## Flagellar biosynthetic protein FliP (fliP), Escherichia coli

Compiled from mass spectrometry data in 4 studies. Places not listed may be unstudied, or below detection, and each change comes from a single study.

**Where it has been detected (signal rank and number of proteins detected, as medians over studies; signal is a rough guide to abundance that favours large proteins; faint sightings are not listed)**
  cultured cells — no. 1200 of 2400 (3 studies, 1100 to 1500)
  biofilm — no. 1400 of 2400 (1 study)

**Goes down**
  tolC ybjP double deletion vs wild type, exponential phase [Escherichia coli BW25113 cells grown in Mueller Hinton broth, exponential phase]: quantified only in WT exponential (n=3)
  tolC ybjP double deletion vs wild type, stationary phase [Escherichia coli BW25113 cells grown in Mueller Hinton broth, stationary phase]: quantified only in WT stationary (n=3)